Bacteroides thetaiotaomicron BT_1770 (Putative transmembrane protein) [Q8A6V6]

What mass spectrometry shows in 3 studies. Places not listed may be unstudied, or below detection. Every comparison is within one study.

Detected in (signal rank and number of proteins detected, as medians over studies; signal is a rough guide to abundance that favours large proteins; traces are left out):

- cultured cells  #1400 of 2200 (1 study)

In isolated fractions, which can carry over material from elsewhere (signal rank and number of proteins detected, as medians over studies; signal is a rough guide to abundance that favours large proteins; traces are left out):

- cultured cells, membranes  #460 of 3200 (1 study)

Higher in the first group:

- egg-white protein vs glucose as sole carbon source [Bacteroides thetaiotaomicron VPI-5482 cultures in minimal medium]: 2.7x (n=3)
- mucin vs glucose as sole carbon source [Bacteroides thetaiotaomicron VPI-5482 cultures in minimal medium]: 2.6x (n=3)